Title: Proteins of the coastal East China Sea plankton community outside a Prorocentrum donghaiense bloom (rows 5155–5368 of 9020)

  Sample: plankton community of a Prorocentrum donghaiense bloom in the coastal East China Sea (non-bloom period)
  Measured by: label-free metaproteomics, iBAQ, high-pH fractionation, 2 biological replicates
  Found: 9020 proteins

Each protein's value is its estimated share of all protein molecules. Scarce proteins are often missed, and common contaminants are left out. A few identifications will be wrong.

5155. CL41089.Contig2_All – 1-527 99 1679 hypothetical protein EMIHUDRAFT_434113 from Emiliania huxleyi — 8.6 ppm
5156. Unigene169054_All — 8.6 ppm, detected in 1 of 2
5157. CL49945.Contig2_All – 1-756 809 3076 ABC transporter from Ectocarpus siliculosus — 8.6 ppm
5158. CL2057.Contig2_All – 1-300 306 1205 hypothetical protein H257_06435 from Aphanomyces astaci — 8.6 ppm
5159. CL22604.Contig1_All – 1-412 798 2033 hypothetical protein CHLNCDRAFT_135773 from Chlorella variabilis — 8.6 ppm
5160. CL45388.Contig1_All – 1-145 47 481 hypothetical protein THAOC_16211 from Thalassiosira oceanica — 8.6 ppm
5161. Unigene11323_All – 1-172 157 672 hypothetical protein EMIHUDRAFT_213816 from Emiliania huxleyi — 8.6 ppm
5162. Unigene39767_All – 1-165 6 500 fructose-1,6-bisphosphate aldolase class II from Emiliania huxleyi — 8.6 ppm
5163. CL12818.Contig1_All – 1-440 143 1462 predicted protein from Phaeodactylum tricornutum — 8.6 ppm
5164. Unigene465629_All – 1-103 1 309 40S ribosomal protein S19e from Galdieria sulphuraria — 8.6 ppm, detected in 1 of 2
5165. Unigene6506_All – 1-168 303 806 Methionine-R-sulfoxide reductase from Ectocarpus siliculosus — 8.6 ppm
5166. Unigene142267_All – 1-202 115 720 hypothetical protein AURANDRAFT_70919 from Aureococcus anophagefferens — 8.6 ppm
5167. CL67053.Contig1_All – 1-236 12 719 unnamed protein product from Blastocystis hominis — 8.6 ppm
5168. CL25558.Contig2_All – 1-244 141 872 type 1 chaperonin from Rhodomonas sp. CCMP1170 — 8.6 ppm, detected in 1 of 2
5169. CL1282.Contig10_All from Karlodinium veneficum — 8.6 ppm
5170. Unigene229683_All — 8.6 ppm, detected in 1 of 2
5171. CL68644.Contig3_All from Symbiodinium sp. C3 — 8.5 ppm
5172. Unigene281783_All – 1-101 2 304 unknown from Heterocapsa rotundata — 8.5 ppm, detected in 1 of 2
5173. Unigene70143_All – 1-67 3 203 unknown from Pfiesteria piscicida — 8.5 ppm, detected in 1 of 2
5174. CL1618.Contig3_All – 1-223 130 798 40S ribosomal protein S6 from Karlodinium veneficum — 8.5 ppm
5175. CL40020.Contig2_All – 1-1348 6 4049 PREDICTED: myosin-17-like from Oryza brachyantha — 8.5 ppm
5176. Unigene4003_All – 1-292 88 963 pyrroline-5-carboxylate reductase from Saprolegnia parasitica — 8.5 ppm
5177. CL68938.Contig1_All – 1-2131 153 6545 predicted protein from Physcomitrella patens — 8.5 ppm
5178. Unigene193657_All – 1-163 76 564 Peroxiredoxin-2E, chloroplastic from Auxenochlorella protothecoides — 8.5 ppm, detected in 1 of 2
5179. Unigene339815_All – 1-143 3 431 unnamed protein product from Albugo candida — 8.5 ppm
5180. Unigene37898_All – 1-193 80 658 hypothetical protein EMIHUDRAFT_437557 from Emiliania huxleyi — 8.5 ppm
5181. CL51224.Contig2_All – 1-509 31 1557 pyruvate kinase from Thalassiosira pseudonana — 8.5 ppm
5182. Unigene64564_All — 8.5 ppm
5183. Unigene162570_All — 8.5 ppm
5184. CL48132.Contig1_All — 8.5 ppm, detected in 1 of 2
5185. Unigene169381_All – 1-398 41 1234 phosphoglycerate kinase from Ectocarpus siliculosus — 8.5 ppm
5186. Unigene472447_All – 1-419 17 1273 phosphoglycerate kinase from Phytophthora infestans — 8.5 ppm
5187. CL750.Contig1_All – 1-314 38 979 60S acidic ribosomal protein P0 from Phytophthora infestans — 8.5 ppm
5188. CL35601.Contig4_All – 1-240 160 879 predicted protein from Thalassiosira pseudonana — 8.5 ppm
5189. Unigene421991_All – 1-183 1 549 hypothetical protein THAOC_05120 from Thalassiosira oceanica — 8.5 ppm
5190. CL35044.Contig3_All – 1-310 98 1027 hypothetical protein POPTR_0001s17980g from Populus trichocarpa — 8.5 ppm
5191. Unigene160150_All – 1-267 173 973 predicted protein from Physcomitrella patens — 8.5 ppm
5192. Unigene321520_All — 8.5 ppm, detected in 1 of 2
5193. CL35308.Contig4_All – 1-315 82 1026 PREDICTED: protease Do-like 1, chloroplastic isoform X1 from Nelumbo nucifera — 8.4 ppm
5194. CL24743.Contig3_All – 1-241 52 774 RS6, ribosomal protein 6 from Thalassiosira pseudonana — 8.4 ppm
5195. CL54266.Contig3_All – 1-192 95 670 hypothetical protein CHLNCDRAFT_59583 from Chlorella variabilis — 8.4 ppm
5196. Unigene159997_All – 1-335 180 1184 PREDICTED: nitronate monooxygenase from Brachypodium distachyon — 8.4 ppm
5197. CL25685.Contig1_All – 1-237 554 1264 hypothetical protein PHYSODRAFT_530496 from Phytophthora sojae — 8.4 ppm, detected in 1 of 2
5198. Unigene138497_All – 1-774 74 2395 predicted protein from Thalassiosira pseudonana — 8.4 ppm
5199. CL32524.Contig2_All – 1-407 58 1278 hypothetical protein H310_04983 from Aphanomyces invadans — 8.4 ppm
5200. Unigene3148_All — 8.4 ppm
5201. CL2972.Contig10_All from Durinskia baltica — 8.4 ppm
5202. CL40418.Contig3_All – 1-149 46 492 ribosomal protein S11 from Karlodinium veneficum — 8.4 ppm, detected in 1 of 2
5203. Unigene102564_All – 1-366 72 1169 light-harvesting protein, partial from Symbiodinium sp. C3 — 8.4 ppm
5204. CL67112.Contig4_All – 1-762 192 2477 hypothetical protein GUITHDRAFT_160160 from Guillardia theta — 8.4 ppm
5205. CL32961.Contig1_All – 1-222 32 697 20 kda chaperonin from Nannochloropsis gaditana — 8.4 ppm
5206. Unigene445109_All – 1-316 284 1231 ATP-binding cassette superfamily from Bathycoccus prasinos — 8.4 ppm
5207. CL556.Contig7_All — 8.4 ppm, detected in 1 of 2
5208. CL62451.Contig3_All — 8.4 ppm, detected in 1 of 2
5209. Unigene34296_All — 8.4 ppm
5210. CL20969.Contig4_All – 1-685 220 2274 gcpe-like protein from Thalassiosira pseudonana — 8.4 ppm
5211. CL57478.Contig1_All — 8.4 ppm, detected in 1 of 2
5212. Unigene23734_All – 1-305 1 915 hypothetical protein AURANDRAFT_63889 from Aureococcus anophagefferens — 8.4 ppm
5213. Unigene80185_All – 1-393 154 1332 3-ketoacyl-CoA thiolase A from Phytophthora infestans — 8.4 ppm
5214. CL4337.Contig9_All – 1-952 85 2940 hypothetical protein SDRG_01760 from Saprolegnia diclina — 8.4 ppm
5215. Unigene48311_All – 1-214 13 654 hypothetical protein VOLCADRAFT_65697 from Volvox carteri — 8.4 ppm
5216. Unigene119142_All — 8.4 ppm
5217. CL6729.Contig3_All – 1-298 86 979 vacuolar protein sorting 26A from Guillardia theta — 8.4 ppm
5218. CL6982.Contig6_All – 1-533 1 1599 similar to hedgehog protein from Cyanidioschyzon merolae — 8.4 ppm, detected in 1 of 2
5219. CL33419.Contig2_All – 1-229 35 721 hypothetical protein THAOC_06968 from Thalassiosira oceanica — 8.4 ppm, detected in 1 of 2
5220. Unigene673942_All – 1-152 3 458 hypothetical protein AURANDRAFT_30589 from Aureococcus anophagefferens — 8.4 ppm
5221. CL39884.Contig5_All – 1-1162 32 3517 Eukaryotic translation initiation factor 5B from Auxenochlorella protothecoides — 8.4 ppm
5222. CL2226.Contig8_All – 1-1126 7 3384 hypothetical protein L917_12314 from Phytophthora parasitica — 8.4 ppm
5223. CL4169.Contig3_All – 1-308 293 1216 hypothetical protein EMIHUDRAFT_439983 from Emiliania huxleyi — 8.4 ppm
5224. Unigene88111_All – 1-229 66 752 SOUL heme-binding protein-like from Ectocarpus siliculosus — 8.4 ppm
5225. CL45206.Contig1_All – 1-309 91 1017 hypothetical protein EMIHUDRAFT_450255 from Emiliania huxleyi — 8.4 ppm
5226. Unigene159872_All – 1-353 41 1099 predicted protein from Micromonas pusilla — 8.4 ppm, detected in 1 of 2
5227. Unigene138050_All – 1-591 222 1994 hypothetical protein EMIHUDRAFT_121369 from Emiliania huxleyi — 8.4 ppm
5228. Unigene55300_All – 1-680 16 2055 hypothetical protein SPRG_05690 from Saprolegnia parasitica — 8.3 ppm
5229. Unigene58467_All — 8.3 ppm, detected in 1 of 2
5230. Unigene540234_All — 8.3 ppm
5231. Unigene65541_All – 1-258 1 774 dihydrolipoamide succinyltransferase from Phaeodactylum tricornutum — 8.3 ppm
5232. Unigene629620_All — 8.3 ppm
5233. CL10231.Contig2_All – 1-475 132 1556 predicted protein from Ostreococcus lucimarinus — 8.3 ppm
5234. Unigene103002_All – 1-150 120 569 hypothetical protein JCGZ_18444 from Jatropha curcas — 8.3 ppm
5235. CL34428.Contig3_All from Brassica napus — 8.3 ppm, detected in 1 of 2
5236. CL42607.Contig1_All — 8.3 ppm
5237. Unigene84591_All – 1-340 18 1037 hypothetical protein AURANDRAFT_61225 from Aureococcus anophagefferens — 8.3 ppm, detected in 1 of 2
5238. CL25196.Contig2_All – 1-338 194 1207 hypothetical protein PPTG_05429 from Phytophthora parasitica — 8.3 ppm
5239. CL64293.Contig2_All – 1-375 94 1218 predicted protein from Micromonas sp. RCC299 — 8.3 ppm
5240. Unigene140679_All — 8.3 ppm
5241. Unigene133101_All — 8.3 ppm
5242. Unigene123346_All – 1-328 61 1044 hypothetical protein EMIHUDRAFT_456185 from Emiliania huxleyi — 8.3 ppm
5243. Unigene175822_All – 1-139 5 421 triose-phosphate isomerase from Emiliania huxleyi — 8.3 ppm, detected in 1 of 2
5244. Unigene85098_All – 1-211 137 769 predicted protein from Micromonas sp. RCC299 — 8.3 ppm
5245. Unigene86905_All — 8.3 ppm
5246. CL33405.Contig3_All – 1-296 129 1016 predicted protein from Micromonas sp. RCC299 — 8.3 ppm
5247. Unigene45395_All – 1-390 102 1271 predicted protein from Micromonas pusilla — 8.3 ppm
5248. Unigene162352_All – 1-291 225 1097 unnamed protein product from Coffea canephora — 8.3 ppm
5249. Unigene80187_All – 1-217 1138 1788 selenoprotein, partial from Aureococcus anophagefferens — 8.2 ppm
5250. Unigene9742_All – 1-298 16 909 CAMK/CDPK protein kinase from Phytophthora parasitica — 8.2 ppm
5251. Unigene142708_All – 1-331 234 1226 conserved unknown protein from Ectocarpus siliculosus — 8.2 ppm
5252. Unigene121580_All – 1-262 2 787 hypothetical protein EMIHUDRAFT_414266 from Emiliania huxleyi — 8.2 ppm
5253. Unigene41428_All – 1-619 61 1917 hypothetical protein AURANDRAFT_24327 from Aureococcus anophagefferens — 8.2 ppm
5254. CL28251.Contig2_All – 1-835 30 2534 predicted protein from Micromonas sp. RCC299 — 8.2 ppm
5255. CL54278.Contig1_All – 1-229 119 805 DnaJ domain-containing protein isoform 1 from Galdieria sulphuraria — 8.2 ppm, detected in 1 of 2
5256. CL51575.Contig2_All – 1-505 169 1683 Peptidase S49 from Ostreococcus tauri — 8.2 ppm
5257. Unigene6434_All – 1-223 186 854 predicted protein from Thalassiosira pseudonana — 8.2 ppm
5258. CL28017.Contig2_All – 1-295 424 1308 histone deacetylase, SIR2 family from Micromonas sp. RCC299 — 8.2 ppm
5259. CL14524.Contig1_All – 1-524 241 1812 hypothetical protein THAOC_06800 from Thalassiosira oceanica — 8.2 ppm
5260. CL65302.Contig2_All — 8.2 ppm, detected in 1 of 2
5261. CL48004.Contig2_All – 1-336 54 1061 hypothetical protein CHLNCDRAFT_19207 from Chlorella variabilis — 8.2 ppm
5262. CL27755.Contig2_All – 1-364 64 1155 hypothetical protein AURANDRAFT_66290 from Aureococcus anophagefferens — 8.2 ppm
5263. Unigene162675_All – 1-371 67 1179 hypothetical protein EMIHUDRAFT_205097 from Emiliania huxleyi — 8.2 ppm, detected in 1 of 2
5264. CL1347.Contig3_All – 1-371 53 1165 hypothetical protein AURANDRAFT_63137 from Aureococcus anophagefferens — 8.2 ppm
5265. CL47585.Contig4_All – 1-244 1224 1955 erythrocyte-binding protein MAEBL-like from Prorocentrum minimum — 8.2 ppm, detected in 1 of 2
5266. CL24765.Contig1_All – 1-439 32 1348 predicted protein from Thalassiosira pseudonana — 8.2 ppm
5267. Unigene106572_All – 1-240 19 738 predicted protein from Phaeodactylum tricornutum — 8.1 ppm
5268. Unigene45255_All — 8.1 ppm
5269. Unigene44146_All – 1-227 9 689 hypothetical protein CHLREDRAFT_117171 from Chlamydomonas reinhardtii — 8.1 ppm
5270. CL9277.Contig3_All – 1-289 306 1172 cell division cycle 20-like protein 1, cofactor-APC complex from Saprolegnia diclina — 8.1 ppm
5271. Unigene705757_All – 1-369 3 1109 expressed unknown protein from Ectocarpus siliculosus — 8.1 ppm
5272. CL1117.Contig3_All – 1-205 30 644 60S ribosomal protein L151 putative from Albugo laibachii — 8.1 ppm
5273. Unigene22856_All – 1-709 21 2147 PSI P700 apoprotein A1 from Heterocapsa triquetra — 8.1 ppm
5274. Unigene158075_All – 1-166 616 1113 DEAD-domain-containing protein from Coccomyxa subellipsoidea — 8.1 ppm
5275. Unigene55679_All – 1-148 32 475 40S ribosomal S14 from Prorocentrum minimum — 8.1 ppm
5276. CL29141.Contig3_All – 1-165 29 523 RS11, ribosomal protein 11 40S small ribosomal subunit from Thalassiosira pseudonana — 8.1 ppm
5277. Unigene363678_All – 1-103 2 310 flagellar outer dynein arm heavy chain beta from Micromonas pusilla — 8.1 ppm, detected in 1 of 2
5278. Unigene381236_All – 1-190 85 654 PREDICTED: T-complex protein 1 subunit delta-like from Nelumbo nucifera — 8.1 ppm
5279. Unigene1853_All – 1-284 455 1306 hypothetical protein EMIHUDRAFT_468562 from Emiliania huxleyi — 8.1 ppm
5280. CL20558.Contig1_All — 8.1 ppm
5281. Unigene69349_All – 1-655 91 2055 hypothetical protein GUITHDRAFT_165730 from Guillardia theta — 8.1 ppm
5282. Unigene7242_All – 1-253 51 809 hypothetical protein EMIHUDRAFT_442340 from Emiliania huxleyi — 8.1 ppm, detected in 1 of 2
5283. CL3669.Contig11_All – 1-497 146 1636 pyruvate kinase from Petalonia fascia — 8.1 ppm
5284. Unigene46408_All – 1-191 111 683 hypothetical protein EMIHUDRAFT_443989 from Emiliania huxleyi — 8.1 ppm, detected in 1 of 2
5285. Unigene179055_All – 1-266 87 884 hypothetical protein THAOC_11812 from Thalassiosira oceanica — 8.1 ppm
5286. Unigene9090_All – 1-179 88 624 unknown from Karlodinium veneficum — 8.1 ppm
5287. CL67881.Contig2_All – 1-437 1 1311 H+-or Na+-translocating f-type, v-type and A-type ATPase superfamily from Micromonas sp. RCC299 — 8.1 ppm
5288. Unigene87360_All – 1-121 451 813 hypothetical protein from Amphidinium carterae — 8.1 ppm
5289. Unigene31138_All – 1-127 2 382 calrectulin from Heterocapsa triquetra — 8.1 ppm
5290. Unigene154160_All – 1-135 3 407 hypothetical protein GUITHDRAFT_149813 from Guillardia theta — 8.1 ppm, detected in 1 of 2
5291. Unigene139668_All – 1-237 64 774 PREDICTED: adenylate kinase B-like isoform X2 from Citrus sinensis — 8.1 ppm
5292. CL35014.Contig1_All — 8.1 ppm, detected in 1 of 2
5293. Unigene519383_All — 8.1 ppm, detected in 1 of 2
5294. CL13232.Contig2_All – 1-480 79 1518 hypothetical protein MIMGU_mgv1a002900mg from Erythranthe guttata — 8.1 ppm
5295. Unigene512424_All – 1-376 177 1304 myosin-related family protein from Populus trichocarpa — 8 ppm
5296. Unigene103891_All – 1-373 28 1146 delta carbonic anhydrase from Thalassiosira pseudonana — 8 ppm
5297. CL57244.Contig1_All — 8 ppm
5298. Unigene166016_All – 1-140 24 443 PREDICTED: 40S ribosomal protein S19-like from Setaria italica — 8 ppm
5299. Unigene98586_All – 1-267 52 852 ribosomal protein S3a from Karlodinium veneficum — 8 ppm
5300. CL9804.Contig6_All – 1-192 74 649 40S ribosomal protein S5 from Zea mays — 8 ppm
5301. CL1575.Contig15_All – 1-124 77 448 60S ribosomal protein L14 from Amoebophrya sp. ex Karlodinium veneficum — 8 ppm, detected in 1 of 2
5302. Unigene149281_All – 1-178 31 564 pyrroline-5-carboxylate reductase from Emiliania huxleyi — 8 ppm, detected in 1 of 2
5303. Unigene165570_All – 1-277 62 892 putative outer mitochondrial membrane protein porin from Emiliania huxleyi — 8 ppm
5304. Unigene44139_All – 1-184 64 615 single domain cyclophilin-type peptidyl-prolyl cis-trans protein from Prorocentrum minimum — 8 ppm, detected in 1 of 2
5305. Unigene193723_All – 1-100 3 302 hypothetical protein GUITHDRAFT_154188 from Guillardia theta — 8 ppm, detected in 1 of 2
5306. CL33600.Contig1_All – 1-304 61 972 hypothetical protein EMIHUDRAFT_434648 from Emiliania huxleyi — 8 ppm
5307. CL37495.Contig3_All – 1-1279 1 3837 hypothetical protein THAOC_02285 from Thalassiosira oceanica — 8 ppm
5308. Unigene138414_All – 1-319 119 1075 hypothetical protein AURANDRAFT_3602, partial from Aureococcus anophagefferens — 8 ppm
5309. Unigene147624_All — 8 ppm
5310. Unigene139354_All – 1-703 121 2229 PREDICTED: phospholipase A-2-activating protein-like from Malus domestica — 8 ppm
5311. Unigene178365_All – 1-159 101 577 hypothetical protein L917_15643 from Phytophthora parasitica — 8 ppm
5312. Unigene19087_All — 8 ppm
5313. Unigene177322_All – 1-535 333 1937 predicted protein from Micromonas sp. RCC299 — 8 ppm
5314. Unigene232_All – 1-289 3 869 S-adenosyl-L-homocysteine hydrolase, conserved site from Ostreococcus tauri — 8 ppm
5315. Unigene184336_All – 1-268 55 858 cytochrome C peroxidase from Thalassiosira pseudonana — 8 ppm
5316. Unigene122805_All – 1-341 3 1025 hypothetical protein EMIHUDRAFT_102838 from Emiliania huxleyi — 8 ppm
5317. CL62007.Contig2_All – 1-626 3 1880 hypothetical protein AURANDRAFT_64665 from Aureococcus anophagefferens — 8 ppm
5318. Unigene40821_All – 1-601 156 1958 predicted protein from Ostreococcus lucimarinus — 8 ppm
5319. Unigene31662_All — 8 ppm
5320. CL61003.Contig6_All – 1-430 36 1325 translation elongation factor alpha from Thalassiosira pseudonana — 8 ppm
5321. CL4394.Contig16_All – 1-1003 32 3040 hypothetical protein GUITHDRAFT_155429 from Guillardia theta — 8 ppm, detected in 1 of 2
5322. Unigene3327_All – 1-541 11 1633 unnamed protein product from Blastocystis hominis — 8 ppm
5323. Unigene124926_All – 1-84 65 316 RNA binding protein from Nannochloropsis gaditana — 8 ppm, detected in 1 of 2
5324. CL46842.Contig2_All – 1-288 5 868 hypothetical protein PHYSODRAFT_287159 from Phytophthora sojae — 8 ppm, detected in 1 of 2
5325. CL10372.Contig5_All – 1-606 117 1934 PREDICTED: serine/threonine-protein kinase PRP4 homolog isoform X1 from Oryza brachyantha — 8 ppm, detected in 1 of 2
5326. Unigene339705_All – 1-74 6 227 electron transfer flavoprotein beta subunit from Saprolegnia diclina — 7.9 ppm, detected in 1 of 2
5327. Unigene123224_All – 1-210 163 792 hypothetical protein AURANDRAFT_68492, partial from Aureococcus anophagefferens — 7.9 ppm
5328. CL20093.Contig1_All – 1-358 7 1080 nuclear pore complex protein, putative from Phytophthora infestans — 7.9 ppm
5329. Unigene23824_All – 1-302 133 1038 hypothetical protein H310_09516 from Aphanomyces invadans — 7.9 ppm
5330. Unigene130224_All – 1-108 80 403 hypothetical protein PPTG_10319 from Phytophthora parasitica — 7.9 ppm, detected in 1 of 2
5331. Unigene160216_All – 1-1012 250 3285 p-type ATPase superfamily from Micromonas pusilla — 7.9 ppm
5332. Unigene143364_All – 1-219 12 668 RNA-binding domain-containing protein from Coccomyxa subellipsoidea — 7.9 ppm, detected in 1 of 2
5333. CL27495.Contig1_All – 1-255 180 944 prephenate dehydrogenase family protein from Galdieria sulphuraria — 7.9 ppm, detected in 1 of 2
5334. Unigene145992_All – 1-179 394 930 hypothetical protein TRIUR3_33952 from Triticum urartu — 7.9 ppm
5335. Unigene181058_All — 7.9 ppm
5336. Unigene36257_All – 1-93 33 311 predicted protein from Thalassiosira pseudonana — 7.9 ppm, detected in 1 of 2
5337. CL19170.Contig1_All – 1-143 1 429 phosphoadenosine-phosphosulfate reductase from Guillardia theta — 7.9 ppm, detected in 1 of 2
5338. Unigene90712_All – 1-169 97 603 hypothetical protein THAOC_01435 from Thalassiosira oceanica — 7.9 ppm, detected in 1 of 2
5339. CL35120.Contig2_All – 1-222 6 671 hypothetical protein GUITHDRAFT_161989 from Guillardia theta — 7.9 ppm, detected in 1 of 2
5340. Unigene148254_All – 1-219 4 660 glyeraldehyde-3-phosphate dehydrogenase, partial from Marsilea quadrifolia — 7.9 ppm
5341. Unigene448217_All – 1-359 10 1086 hypothetical protein EMIHUDRAFT_225441 from Emiliania huxleyi — 7.9 ppm, detected in 1 of 2
5342. Unigene146258_All – 1-270 19 828 predicted protein from Phaeodactylum tricornutum — 7.9 ppm
5343. CL50469.Contig1_All – 1-777 8 2338 hypothetical protein H257_07882 from Aphanomyces astaci — 7.9 ppm
5344. CL67233.Contig10_All – 1-147 3 443 chloroplast O-acetyl-serine lyase from Karlodinium veneficum — 7.9 ppm, detected in 1 of 2
5345. Unigene157292_All – 1-311 263 1195 calreticulin from Pfiesteria piscicida — 7.9 ppm, detected in 1 of 2
5346. Unigene59626_All – 1-354 480 1541 hypothetical protein EMIHUDRAFT_439215 from Emiliania huxleyi — 7.9 ppm, detected in 1 of 2
5347. Unigene7393_All – 1-287 31 891 mitochondrial succinate dehydrogenase iron-sulphur subunit-like protein 2 from Karlodinium veneficum — 7.9 ppm
5348. CL4545.Contig12_All – 1-345 45 1079 glyceraldehyde-3-phosphate dehydrogenase from Thalassiosira pseudonana — 7.9 ppm
5349. CL51682.Contig1_All – 1-413 33 1271 phosphoglycerate kinase from Heterocapsa triquetra — 7.9 ppm, detected in 1 of 2
5350. CL5174.Contig4_All – 1-653 56 2014 predicted protein from Micromonas sp. RCC299 — 7.9 ppm
5351. Unigene104120_All — 7.9 ppm, detected in 1 of 2
5352. Unigene178112_All – 1-737 80 2290 hypothetical protein GUITHDRAFT_84453 from Guillardia theta — 7.8 ppm
5353. CL13633.Contig2_All – 1-299 298 1194 chloroplast ATP synthase subunit gamma from Karlodinium veneficum — 7.8 ppm
5354. Unigene81139_All – 1-546 93 1730 kinase-like protein, partial from Coccomyxa subellipsoidea — 7.8 ppm
5355. CL420.Contig2_All – Oxygen-evolving enhancer protein 3, chloroplastic from Volvox carteri — 7.8 ppm, detected in 1 of 2
5356. CL3646.Contig1_All – 1-552 167 1822 DEAD box helicase from Ectocarpus siliculosus — 7.8 ppm
5357. CL32365.Contig2_All – 1-312 75 1010 PREDICTED: microtubule-associated protein RP/EB family member 1C-like isoform 1 from Fragaria vesca — 7.8 ppm
5358. Unigene85191_All – 1-244 36 767 similar to peroxisomal membrane protein PMP22 from Cyanidioschyzon merolae — 7.8 ppm
5359. Unigene52777_All – 1-168 38 541 hypothetical protein SDRG_03027 from Saprolegnia diclina — 7.8 ppm
5360. CL27828.Contig3_All – 1-294 197 1078 hypothetical protein MIMGU_mgv1a009679mg from Erythranthe guttata — 7.8 ppm
5361. Unigene26696_All – 1-355 192 1256 putative alcohol dehydrogenase from Emiliania huxleyi — 7.8 ppm
5362. Unigene99528_All – 1-405 269 1483 RNA-binding protein from Chlamydomonas reinhardtii — 7.8 ppm
5363. Unigene363070_All – 1-221 3 665 hypothetical protein COCSUDRAFT_48882 from Coccomyxa subellipsoidea — 7.8 ppm
5364. Unigene158881_All – 1-512 417 1952 conserved unknown protein from Ectocarpus siliculosus — 7.8 ppm
5365. CL63277.Contig1_All – 1-346 1 1038 coatomer protein subunit gamma from Thalassiosira pseudonana — 7.8 ppm
5366. Unigene26144_All – 1-257 69 839 hypothetical protein H310_08857 from Aphanomyces invadans — 7.8 ppm
5367. Unigene670608_All – 1-431 181 1473 unnamed protein product from Blastocystis hominis — 7.8 ppm
5368. CL29659.Contig2_All – 1-502 62 1567 predicted protein from Micromonas sp. RCC299 — 7.8 ppm